== MRC1 (Mannose receptor C-type 1), Equus caballus ==

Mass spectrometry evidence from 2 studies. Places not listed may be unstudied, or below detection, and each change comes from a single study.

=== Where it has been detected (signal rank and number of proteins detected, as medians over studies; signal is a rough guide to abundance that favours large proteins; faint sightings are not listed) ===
• common digital extensor tendon [rank 1400 of 3800 (1 study)]
• deep digital flexor tendon [rank 1600 of 3900 (1 study)]
• superficial digital flexor tendon [rank 1900 of 4600 (1 study)]

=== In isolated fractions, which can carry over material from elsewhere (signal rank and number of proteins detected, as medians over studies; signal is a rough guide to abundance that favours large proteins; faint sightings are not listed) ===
• blood plasma, depleted of abundant proteins [rank 150 of 930 (1 study)]